rab3ab, RAB3A, member RAS oncogene family, b in Danio rerio

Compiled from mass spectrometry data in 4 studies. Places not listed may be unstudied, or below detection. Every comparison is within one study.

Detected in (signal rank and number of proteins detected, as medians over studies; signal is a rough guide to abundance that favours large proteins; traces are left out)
- telencephalon  rank 210 of 700 (1 study)
- tectum and habenula  rank 260 of 720 (1 study)
- eye  rank 790 of 2700 (1 study)
- atrium  rank 2300 of 5300 (1 study)
- ventricle  rank 2800 of 5000 (1 study)
- larval trunk  rank 3200 of 5700 (1 study)

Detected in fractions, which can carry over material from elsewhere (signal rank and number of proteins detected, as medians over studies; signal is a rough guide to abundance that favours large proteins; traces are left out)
- retina photoreceptors, outer segments  rank 120 of 1000 (1 study)